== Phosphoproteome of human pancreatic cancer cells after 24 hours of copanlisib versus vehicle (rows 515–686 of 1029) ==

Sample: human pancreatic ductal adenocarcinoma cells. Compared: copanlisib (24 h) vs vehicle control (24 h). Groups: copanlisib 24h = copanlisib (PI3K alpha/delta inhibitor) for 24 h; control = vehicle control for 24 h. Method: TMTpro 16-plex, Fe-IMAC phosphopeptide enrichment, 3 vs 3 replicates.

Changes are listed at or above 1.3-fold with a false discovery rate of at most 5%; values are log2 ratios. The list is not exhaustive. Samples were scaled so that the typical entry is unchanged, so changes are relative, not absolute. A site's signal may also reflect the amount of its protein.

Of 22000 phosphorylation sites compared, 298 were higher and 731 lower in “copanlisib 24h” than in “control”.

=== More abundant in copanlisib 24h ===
Gene name	Site	Protein id	Description	Log2 fold change	Same direction in
WDR11	T219	Q9BZH6	WD repeat-containing protein 11	+0.8	3/3
CHD4	S1531	Q14839	Chromodomain-helicase-DNA-binding protein 4	+0.8	3/3
PHF3	S283	Q92576	PHD finger protein 3	+0.7	3/3
LRRFIP1	S768	Q32MZ4	Leucine-rich repeat flightless-interacting protein 1	+0.7	3/3
THOC3	S273	Q96J01	THO complex subunit 3	+0.7	3/3
FBRS	S261	Q9HAH7	Probable fibrosin-1	+0.7	3/3
DNAH9	Y2855	Q9NYC9	Dynein heavy chain 9, axonemal	+0.7	3/3
KDM2B	S477	Q8NHM5	Lysine-specific demethylase 2B	+0.7	3/3
GPATCH8	S1076	Q9UKJ3	G patch domain-containing protein 8	+0.7	3/3
HEATR3	T31	Q7Z4Q2	HEAT repeat-containing protein 3	+0.7	3/3
MIER1	S369	Q8N108	Mesoderm induction early response protein 1	+0.7	3/3
HDGFL3	S179	Q9Y3E1	Hepatoma-derived growth factor-related protein 3	+0.7	3/3
CHD4	T1549	Q14839	Chromodomain-helicase-DNA-binding protein 4	+0.7	3/3
KRT18	S60	P05783	Keratin, type I cytoskeletal 18	+0.7	3/3
ATRX	S788	P46100	Transcriptional regulator ATRX	+0.7	3/3
ZFP92	S400	A6NM28	Zinc finger protein 92 homolog	+0.7	3/3
BRD8	T569	Q9H0E9	Bromodomain-containing protein 8	+0.7	3/3
SPAG9	S1188	O60271	C-Jun-amino-terminal kinase-interacting protein 4	+0.7	3/3
NFIX	S280	Q14938	Nuclear factor 1 X-type	+0.7	3/3
CHD2	S129	O14647	Chromodomain-helicase-DNA-binding protein 2	+0.7	3/3
DIMT1	S292	Q9UNQ2	Dimethyladenosine transferase	+0.7	3/3
ASXL2	S1154	Q76L83	Putative Polycomb group protein ASXL2	+0.7	3/3
ZNF687	S1087	Q8N1G0	Zinc finger protein 687	+0.7	3/3
ZNF687	S1083 and/or S1085	Q8N1G0	Zinc finger protein 687	+0.7	3/3
LARP7	S337	Q4G0J3	La-related protein 7	+0.7	3/3
ANXA1	T216	P04083	Annexin A1	+0.7	3/3
ING4	S150	Q9UNL4	Inhibitor of growth protein 4	+0.7	3/3
ATRX	S84	P46100	Transcriptional regulator ATRX	+0.7	3/3
ZMYM2	S112	Q9UBW7	Zinc finger MYM-type protein 2	+0.7	3/3
ZFC3H1	S651	O60293	Zinc finger C3H1 domain-containing protein	+0.7	3/3
HMGN3	S6	Q15651	High mobility group nucleosome-binding domain-containing protein 3	+0.7	3/3
KRT18	S305	P05783	Keratin, type I cytoskeletal 18	+0.7	3/3
SP100	S18	P23497	Nuclear autoantigen Sp-100	+0.7	3/3
ZNF687	S1082	Q8N1G0	Zinc finger protein 687	+0.7	3/3
GLE1	S96	Q53GS7	Nucleoporin GLE1	+0.7	3/3
CHD2	S207 and/or S208	O14647	Chromodomain-helicase-DNA-binding protein 2	+0.7	3/3
BOD1L1	S2203	Q8NFC6	Biorientation of chromosomes in cell division protein 1-like 1	+0.7	3/3
PAF1	S394	Q8N7H5	RNA polymerase II-associated factor 1 homolog	+0.6	3/3
CHD2	S1085	O14647	Chromodomain-helicase-DNA-binding protein 2	+0.6	3/3
ZC3H14	S515	Q6PJT7	Zinc finger CCCH domain-containing protein 14	+0.6	3/3
NCBP1	T21	Q09161	Nuclear cap-binding protein subunit 1	+0.6	3/3

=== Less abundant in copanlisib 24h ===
Symbol	Site	Protein id	Protein	Log2 fold change	Same direction in
DNMT1	S127	P26358	DNA (cytosine-5)-methyltransferase 1	-1.2	3/3
TFDP1	S23	Q14186	Transcription factor Dp-1	-1.2	3/3
MIS18BP1	S110	Q6P0N0	Mis18-binding protein 1	-1.2	3/3
EDC3	T173	Q96F86	Enhancer of mRNA-decapping protein 3	-1.2	3/3
TTC14	S454	Q96N46	Tetratricopeptide repeat protein 14	-1.2	3/3
TCOF1	T1270	Q13428	Treacle protein	-1.2	3/3
CDC20	T70	Q12834	Cell division cycle protein 20 homolog	-1.2	3/3
SRFBP1	S349	Q8NEF9	Serum response factor-binding protein 1	-1.2	2/2
EPB41	S14	P11171	Protein 4.1	-1.2	2/2
ESCO1	S200	Q5FWF5	N-acetyltransferase ESCO1	-1.2	3/3
ELOVL5	S283	Q9NYP7	Very long chain fatty acid elongase 5	-1.2	2/2
DNTTIP2	S563	Q5QJE6	Deoxynucleotidyltransferase terminal-interacting protein 2	-1.2	3/3
FOXK1	S213	P85037	Forkhead box protein K1	-1.2	3/3
IFRD2	S29	Q12894	Interferon-related developmental regulator 2	-1.2	3/3
NIFK	T223	Q9BYG3	MKI67 FHA domain-interacting nucleolar phosphoprotein	-1.2	3/3
NCAPD3	S1384	P42695	Condensin-2 complex subunit D3	-1.2	3/3
SPEN	S2412	Q96T58	Msx2-interacting protein	-1.2	3/3
EPS15L1	T612	Q9UBC2	Epidermal growth factor receptor substrate 15-like 1	-1.2	3/3
RRP8	S171	O43159	Ribosomal RNA-processing protein 8	-1.2	3/3
ORC1	T230	Q13415	Origin recognition complex subunit 1	-1.2	3/3
PHIP	S692	Q8WWQ0	PH-interacting protein	-1.2	3/3
CDCA3	S44	Q99618	Cell division cycle-associated protein 3	-1.2	3/3
TET2	S1107	Q6N021	Methylcytosine dioxygenase TET2	-1.2	3/3
MTFR2	S291	Q6P444	Mitochondrial fission regulator 2	-1.2	3/3
OCIAD1	S108	Q9NX40	OCIA domain-containing protein 1	-1.2	3/3
ESCO2	S244	Q56NI9	N-acetyltransferase ESCO2	-1.2	3/3
RRM2	T33	P31350	Ribonucleoside-diphosphate reductase subunit M2	-1.2	3/3
ARHGAP11A	S847	Q6P4F7	Rho GTPase-activating protein 11A	-1.2	3/3
ESCO2	S223	Q56NI9	N-acetyltransferase ESCO2	-1.2	3/3
ARHGAP11A	S787	Q6P4F7	Rho GTPase-activating protein 11A	-1.2	3/3
GTPBP4	S563	Q9BZE4	GTP-binding protein 4	-1.2	2/2
TRIP11	S486	Q15643	Thyroid receptor-interacting protein 11	-1.2	3/3
MSL1	T396	Q68DK7	Male-specific lethal 1 homolog	-1.2	3/3
CPAP	S759	Q9HC77	Centrosomal P4.1-associated protein	-1.2	3/3
TTK	S436	P33981	Dual specificity protein kinase TTK	-1.2	3/3
COIL	T456	P38432	Coilin	-1.2	3/3
C2CD2L	S468	O14523	Phospholipid transfer protein C2CD2L	-1.2	3/3
TOR1AIP2	T193	Q8NFQ8	Torsin-1A-interacting protein 2	-1.2	3/3
MKI67	T2333	P46013	Proliferation marker protein Ki-67	-1.2	3/3
ADCY3	S525	O60266	Adenylate cyclase type 3	-1.2	3/3
WIZ	S1106	O95785	WIZ zinc finger	-1.2	3/3
MIS18BP1	S541	Q6P0N0	Mis18-binding protein 1	-1.2	3/3
AMFR	S516	Q9UKV5	E3 ubiquitin-protein ligase AMFR	-1.2	3/3
NSD2	T114	O96028	Histone-lysine N-methyltransferase NSD2	-1.2	3/3
TP53BP1	S1678	Q12888	TP53-binding protein 1	-1.2	3/3
NSD1	S822	Q96L73	Histone-lysine N-methyltransferase, H3 lysine-36 specific	-1.2	3/3
CAD	S1859	P27708	CAD protein	-1.2	3/3
HMGA1	S44	P17096	High mobility group protein HMG-I/HMG-Y	-1.2	3/3
MYC	S21	P01106	Myc proto-oncogene protein	-1.2	3/3
PALB2	S172	Q86YC2	Partner and localizer of BRCA2	-1.2	2/2
SRPRB	T214	Q9Y5M8	Signal recognition particle receptor subunit beta	-1.2	3/3
BCORL1	T1461	Q5H9F3	BCL-6 corepressor-like protein 1	-1.2	3/3
PDS5A	T1208	Q29RF7	Sister chromatid cohesion protein PDS5 homolog A	-1.2	3/3
POLR1G	S172	O15446	DNA-directed RNA polymerase I subunit RPA34	-1.2	3/3
CEBPZ	T155	Q03701	CCAAT/enhancer-binding protein zeta	-1.2	3/3
ORC1	S199	Q13415	Origin recognition complex subunit 1	-1.2	3/3
PRRC2A	S1670	P48634	Protein PRRC2A	-1.2	3/3
TICRR	T1250	Q7Z2Z1	Treslin	-1.2	3/3
SIN3B	T262	O75182	Paired amphipathic helix protein Sin3b	-1.2	3/3
RANGAP1	S442	P46060	Ran GTPase-activating protein 1	-1.2	3/3
MKI67	S1048	P46013	Proliferation marker protein Ki-67	-1.2	3/3
CCDC86	S128	Q9H6F5	Coiled-coil domain-containing protein 86	-1.2	3/3
RRP1B	T515	Q14684	Ribosomal RNA processing protein 1 homolog B	-1.2	3/3
NOP53	S93	Q9NZM5	Ribosome biogenesis protein NOP53	-1.2	3/3
CCDC86	S255	Q9H6F5	Coiled-coil domain-containing protein 86	-1.2	3/3
KNL1	S1773	Q8NG31	Outer kinetochore KNL1 complex subunit KNL1	-1.2	3/3
CLCC1	S548	Q96S66	Chloride channel CLIC-like protein 1	-1.2	3/3
FAM171A2	S422	A8MVW0	Protein FAM171A2	-1.2	3/3
FAM208B	S541	A0A2R8YH03	Protein FAM208B	-1.2	3/3
BCORL1	S1476	Q5H9F3	BCL-6 corepressor-like protein 1	-1.2	3/3
PSRC1	S70	Q6PGN9	Proline/serine-rich coiled-coil protein 1	-1.2	3/3
MKNK2	S74	Q9HBH9	MAP kinase-interacting serine/threonine-protein kinase 2	-1.2	3/3
PATL1	T194	Q86TB9	Protein PAT1 homolog 1	-1.2	3/3
MTA1	S576	Q13330	Metastasis-associated protein MTA1	-1.1	3/3
SLC45A1	S439	Q9Y2W3	Proton-associated sugar transporter A	-1.1	3/3
TAF7	S213	Q15545	Transcription initiation factor TFIID subunit 7	-1.1	3/3
CDK1	T14	P06493	Cyclin-dependent kinase 1	-1.1	3/3
POLQ	T1584	O75417	DNA polymerase theta	-1.1	3/3
RRP1	S383	P56182	Ribosomal RNA processing protein 1 homolog A	-1.1	3/3
NVL	S191	O15381	Nuclear valosin-containing protein-like	-1.1	3/3
DPF2	T176	Q92785	Zinc finger protein ubi-d4	-1.1	3/3
CDK1	Y15	P06493	Cyclin-dependent kinase 1	-1.1	3/3
AHCTF1	S1847	Q8WYP5	Protein ELYS	-1.1	3/3
PHF20	S488	Q9BVI0	PHD finger protein 20	-1.1	3/3
RRBP1	S978	Q9P2E9	Ribosome-binding protein 1	-1.1	3/3
MORC2	S725	Q9Y6X9	ATPase MORC2	-1.1	3/3
PRRC2B	S168	Q5JSZ5	Protein PRRC2B	-1.1	3/3
KIF18B	S662	Q86Y91	Kinesin-like protein KIF18B	-1.1	3/3
ATAD2	S1283	Q6PL18	ATPase family AAA domain-containing protein 2	-1.1	3/3
WDR43	S431	Q15061	WD repeat-containing protein 43	-1.1	3/3
CEP43	T169	O95684	Centrosomal protein 43	-1.1	3/3
CBY1	S9	Q9Y3M2	Protein chibby homolog 1	-1.1	3/3
BUB1B	S670	O60566	Mitotic checkpoint serine/threonine-protein kinase BUB1 beta	-1.1	3/3
KAT7	T85	O95251	Histone acetyltransferase KAT7	-1.1	3/3
SCAF11	S588	Q99590	Protein SCAF11	-1.1	3/3
CDCA7	S190	Q9BWT1	Cell division cycle-associated protein 7	-1.1	3/3
AMBRA1	S639	Q9C0C7	Activating molecule in BECN1-regulated autophagy protein 1	-1.1	3/3
FBXW11	S65	Q9UKB1	F-box/WD repeat-containing protein 11	-1.1	3/3
UTP14A	S52	Q9BVJ6	U3 small nucleolar RNA-associated protein 14 homolog A	-1.1	3/3
BUB1	S331	O43683	Mitotic checkpoint serine/threonine-protein kinase BUB1	-1.1	3/3
CLSPN	T69	Q9HAW4	Claspin	-1.1	3/3
ZNF235	S249	Q14590	Zinc finger protein 235	-1.1	3/3
RIC1	S1371	Q4ADV7	RAB6A-GEF complex partner protein 1	-1.1	3/3
C2CD2L	S464	O14523	Phospholipid transfer protein C2CD2L	-1.1	3/3
JARID2	T209	Q92833	Protein Jumonji	-1.1	3/3
RAD51AP1	S120	Q96B01	RAD51-associated protein 1	-1.1	3/3
TICRR	S1314	Q7Z2Z1	Treslin	-1.1	3/3
MKI67	T1991	P46013	Proliferation marker protein Ki-67	-1.1	3/3
URGCP	S3	Q8TCY9	Up-regulator of cell proliferation	-1.1	3/3
STX7	S131	O15400	Syntaxin-7	-1.1	3/3
GTF3A	S175	Q92664	Transcription factor IIIA	-1.1	3/3
TMEM209	S228	Q96SK2	Transmembrane protein 209	-1.1	3/3
ZDHHC5	S593	Q9C0B5	Palmitoyltransferase ZDHHC5	-1.1	3/3
GON4L	S2053	Q3T8J9	GON-4-like protein	-1.1	3/3
AHNAK2	S593	Q8IVF2	Protein AHNAK2	-1.1	3/3
EI24	S47	O14681	Etoposide-induced protein 2.4 homolog	-1.1	3/3
NCL	S67	P19338	Nucleolin	-1.1	3/3
DNTTIP2	T433	Q5QJE6	Deoxynucleotidyltransferase terminal-interacting protein 2	-1.1	3/3
HMGN4	S80	O00479	High mobility group nucleosome-binding domain-containing protein 4	-1.1	3/3
MYBL2	T505	P10244	Myb-related protein B	-1.1	3/3
GPATCH8	T1115	Q9UKJ3	G patch domain-containing protein 8	-1.1	3/3
SLC6A12	S599	P48065	Sodium- and chloride-dependent betaine transporter	-1.1	3/3
PTPN2	S304	P17706	Tyrosine-protein phosphatase non-receptor type 2	-1.1	3/3
DICER1	S1160	Q9UPY3	Endoribonuclease Dicer	-1.1	3/3
HNRNPA3	S14	P51991	Heterogeneous nuclear ribonucleoprotein A3	-1.1	3/3
MKI67	S2505	P46013	Proliferation marker protein Ki-67	-1.1	3/3
TOR1AIP2	S13	Q8NFQ8	Torsin-1A-interacting protein 2	-1.1	3/3
NOLC1	S432	Q14978	Nucleolar and coiled-body phosphoprotein 1	-1.1	2/2
SETD2	T1870	Q9BYW2	Histone-lysine N-methyltransferase SETD2	-1.1	3/3
NSD2	S121	O96028	Histone-lysine N-methyltransferase NSD2	-1.1	3/3
MKI67	S357	P46013	Proliferation marker protein Ki-67	-1.1	3/3